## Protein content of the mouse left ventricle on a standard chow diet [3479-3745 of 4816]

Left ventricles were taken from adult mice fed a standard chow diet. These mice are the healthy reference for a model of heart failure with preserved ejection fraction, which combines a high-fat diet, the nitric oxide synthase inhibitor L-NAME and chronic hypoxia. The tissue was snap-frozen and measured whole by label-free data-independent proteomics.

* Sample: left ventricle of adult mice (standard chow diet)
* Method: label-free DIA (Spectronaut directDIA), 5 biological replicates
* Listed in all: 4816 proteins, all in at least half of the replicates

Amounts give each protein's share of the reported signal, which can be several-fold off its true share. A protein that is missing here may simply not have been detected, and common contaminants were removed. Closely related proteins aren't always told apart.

Rank,Gene,Amount (ppm),Seen in
3479,Mrm3,3.2,5/5
3480,Mrm2,3.2,5/5
3481,Zfand1,3.2,5/5
3482,Abhd18,3.2,5/5
3483,Amdhd2,3.2,5/5
3484,Ubxn7,3.2,5/5
3485,Uba6,3.2,5/5
3486,Rap2a,3.2,4/5
3487,Hddc2,3.2,4/5
3488,Ncoa5,3.2,5/5
3489,Rela,3.2,5/5
3490,Armt1,3.2,5/5
3491,Ighv1-82,3.2,3/5
3492,Fabp1,3.2,4/5
3493,Lrrfip1,3.2,5/5
3494,Tmem242,3.2,5/5
3495,Rab3gap2,3.2,5/5
3496,Lrrc2,3.2,5/5
3497,Kifbp,3.2,5/5
3498,Pomgnt2,3.2,5/5
3499,Stim1,3.1,5/5
3500,Ppp2r3d,3.1,5/5
3501,Stau1,3.1,5/5
3502,Dynlt3,3.1,5/5
3503,Ranbp3,3.1,5/5
3504,Svip,3.1,5/5
3505,Epb41l3,3.1,5/5
3506,Ppie,3.1,5/5
3507,Mblac2,3.1,5/5
3508,Fsip2,3.1,3/5
3509,Dkc1,3.1,5/5
3510,Snap29,3.1,5/5
3511,Spon1,3.1,5/5
3512,Nup98,3.1,5/5
3513,C1qb,3.1,5/5
3514,Mcl1,3.1,5/5
3515,Vps37b,3.1,5/5
3516,Ttc1,3.1,5/5
3517,Lypd8l,3.1,5/5
3518,Pdp2,3.1,5/5
3519,Scn7a,3.1,5/5
3520,Lmod1,3.1,5/5
3521,Rpa3,3.1,5/5
3522,Atp9a,3.1,5/5
3523,Nectin2,3.1,5/5
3524,Mbd2,3.1,5/5
3525,Snx17,3.1,5/5
3526,Ca8,3.1,5/5
3527,Noa1,3.1,5/5
3528,Trmt5,3.1,5/5
3529,Ucp2,3.1,5/5
3530,Ddi2,3.1,5/5
3531,Tmub1,3.1,5/5
3532,Actn3,3.1,4/5
3533,Alas1,3.1,5/5
3534,Mtpap,3.1,5/5
3535,Arhgef10l,3.1,5/5
3536,Nsun4,3.1,5/5
3537,Lrrc8c,3.1,5/5
3538,Mapk8,3.1,5/5
3539,Ass1,3.1,5/5
3540,Cyp20a1,3.1,5/5
3541,Gnb4,3.1,4/5
3542,Gnl1,3.1,5/5
3543,Dnajb1,3,5/5
3544,Ptbp3,3,5/5
3545,Lima1,3,5/5
3546,Cdkn1b,3,5/5
3547,Gpx7,3,5/5
3548,Impact,3,5/5
3549,Idi1,3,4/5
3550,Szrd1,3,5/5
3551,Tcp11l2,3,5/5
3552,Vkorc1l1,3,5/5
3553,Klkb1,3,5/5
3554,Larp4,3,5/5
3555,Orm1,3,5/5
3556,Adpgk,3,5/5
3557,Pklr,3,5/5
3558,Ncor2,3,3/5
3559,Lsm14a,3,5/5
3560,Mndal,3,5/5
3561,Sod3,3,5/5
3562,Carm1,3,5/5
3563,Get4,3,5/5
3564,Ciao3,3,5/5
3565,Tgoln1,3,5/5
3566,Exoc7,3,5/5
3567,Sema4b,3,5/5
3568,Mthfd2l,3,5/5
3569,Nasp,3,5/5
3570,Ccdc25,3,5/5
3571,Bloc1s3,3,4/5
3572,Mfsd6,3,5/5
3573,Daam1,3,5/5
3574,Itsn2,3,5/5
3575,Rbp4,3,5/5
3576,Clcc1,3,5/5
3577,Vps13d,3,5/5
3578,Retreg1,3,5/5
3579,Polg2,3,5/5
3580,Sec24d,3,5/5
3581,Krt19,3,4/5
3582,Ppih,3,5/5
3583,Nudt21,2.9,5/5
3584,Kpna4,2.9,5/5
3585,C6,2.9,5/5
3586,Parp12,2.9,5/5
3587,Nop58,2.9,5/5
3588,Gpatch8,2.9,3/5
3589,Rasa1,2.9,5/5
3590,Pitpnc1,2.9,5/5
3591,Rrm2b,2.9,5/5
3592,Nherf1,2.9,5/5
3593,Eif2b4,2.9,5/5
3594,Borcs6,2.9,5/5
3595,Lrrc8a,2.9,5/5
3596,Lsmem1,2.9,5/5
3597,Csdc2,2.9,5/5
3598,Snrpd1,2.9,5/5
3599,Pon2,2.9,5/5
3600,Ggact,2.9,5/5
3601,Arih2,2.9,5/5
3602,Pin4,2.9,5/5
3603,Rbm12,2.9,5/5
3604,Corin,2.9,5/5
3605,Atg3,2.9,5/5
3606,Trmt112,2.9,3/5
3607,Sntb1,2.9,5/5
3608,Znrd2,2.9,5/5
3609,Rbm15,2.9,5/5
3610,Nfia,2.9,5/5
3611,Osbpl9,2.9,5/5
3612,Galnt2,2.9,5/5
3613,Skic2,2.9,5/5
3614,Gstt3,2.9,5/5
3615,Prps2,2.9,4/5
3616,Kif2a,2.9,5/5
3617,Trappc5,2.9,5/5
3618,Fam20b,2.9,5/5
3619,Ccdc6,2.9,5/5
3620,Adss2,2.9,5/5
3621,H2-Q1,2.9,5/5
3622,Inf2,2.9,4/5
3623,Aspscr1,2.9,5/5
3624,Irgq,2.9,5/5
3625,Cbfb,2.9,5/5
3626,Syk,2.8,5/5
3627,Q8C3W1,2.8,5/5
3628,Serpinb1a,2.8,5/5
3629,Nrbp1,2.8,5/5
3630,Pcp4l1,2.8,5/5
3631,Dffa,2.8,5/5
3632,Efnb3,2.8,5/5
3633,Tprg1l,2.8,5/5
3634,Akt1s1,2.8,5/5
3635,Them6,2.8,5/5
3636,Ahcyl2,2.8,5/5
3637,Trappc10,2.8,5/5
3638,Fmo5,2.8,5/5
3639,Chmp6,2.8,5/5
3640,Syap1,2.8,5/5
3641,Psmg2,2.8,5/5
3642,Mcc,2.8,5/5
3643,Trip12,2.8,5/5
3644,Nt5m,2.8,5/5
3645,Acot8,2.8,5/5
3646,Iglc1,2.8,5/5
3647,Nt5e,2.8,5/5
3648,Naa38,2.8,5/5
3649,Srgap2,2.8,5/5
3650,Smchd1,2.8,5/5
3651,Alox5ap,2.8,4/5
3652,Ube2h,2.8,5/5
3653,Atp1b2,2.8,5/5
3654,Zpr1,2.8,5/5
3655,Itfg1,2.8,5/5
3656,Pcmtd1,2.8,4/5
3657,Dtd2,2.8,5/5
3658,Cog3,2.8,5/5
3659,Uaca,2.8,5/5
3660,Unc119b,2.8,5/5
3661,Plod1,2.8,5/5
3662,Golga5,2.8,5/5
3663,Atp6v1h,2.7,5/5
3664,Gfpt1,2.7,5/5
3665,Cpeb3,2.7,5/5
3666,Xpot,2.7,5/5
3667,Nudt18,2.7,5/5
3668,Csnk2a2,2.7,5/5
3669,Gnpda2,2.7,5/5
3670,Prrc2c,2.7,5/5
3671,Fnbp1,2.7,5/5
3672,Cnpy3,2.7,5/5
3673,Adi1,2.7,5/5
3674,Fcho2,2.7,5/5
3675,Copz2,2.7,5/5
3676,Eny2,2.7,4/5
3677,Rcc1l,2.7,5/5
3678,Lpgat1,2.7,5/5
3679,Serac1,2.7,5/5
3680,Cyb5d2,2.7,5/5
3681,Pip4k2a,2.7,5/5
3682,Brcc3,2.7,5/5
3683,Ralbp1,2.7,5/5
3684,Cnot3,2.7,4/5
3685,Triobp,2.7,5/5
3686,Smad2,2.7,5/5
3687,Tcerg1,2.7,5/5
3688,Sparcl1,2.7,5/5
3689,Col4a3,2.7,5/5
3690,Ag2,2.7,4/5
3691,Stradb,2.7,5/5
3692,Eepd1,2.7,4/5
3693,Creg1,2.7,5/5
3694,Golga2,2.7,5/5
3695,Rabl6,2.7,5/5
3696,Aamp,2.7,5/5
3697,Prpf4,2.7,5/5
3698,Coq8b,2.7,5/5
3699,Ptpra,2.7,5/5
3700,Diaph2,2.7,5/5
3701,Abtb2,2.7,5/5
3702,Cuedc2,2.7,5/5
3703,Uba7,2.7,5/5
3704,Gm2a,2.7,4/5
3705,Pld3,2.7,4/5
3706,Ssrp1,2.6,5/5
3707,Mup3,2.6,4/5
3708,Mtrex,2.6,5/5
3709,Jpt1,2.6,5/5
3710,Prorp,2.6,5/5
3711,Rnf126,2.6,5/5
3712,Golga7,2.6,4/5
3713,Hsd17b7,2.6,5/5
3714,Tbce,2.6,4/5
3715,Bpnt2,2.6,5/5
3716,Trim32,2.6,5/5
3717,Tmem88,2.6,5/5
3718,Aldh16a1,2.6,5/5
3719,Abhd6,2.6,5/5
3720,Arf6,2.6,5/5
3721,Hdhd3,2.6,4/5
3722,Atxn10,2.6,5/5
3723,Fip1l1,2.6,5/5
3724,Ergic3,2.6,5/5
3725,Phkg1,2.6,5/5
3726,Scyl1,2.6,5/5
3727,Numb,2.6,5/5
3728,Sesn1,2.6,5/5
3729,Kif13a,2.6,5/5
3730,Trappc13,2.6,5/5
3731,Ap1s1,2.6,5/5
3732,Ctdsp1,2.6,5/5
3733,Dph3,2.6,5/5
3734,Ifi47,2.6,5/5
3735,Yrdc,2.6,5/5
3736,Fads3,2.6,5/5
3737,Cog4,2.6,4/5
3738,Exoc4,2.6,5/5
3739,Pcolce,2.6,5/5
3740,Stx16,2.6,5/5
3741,Mief2,2.6,5/5
3742,Rimoc1,2.6,5/5
3743,Rpa2,2.5,5/5
3744,Rad21,2.5,5/5
3745,Uba2,2.5,5/5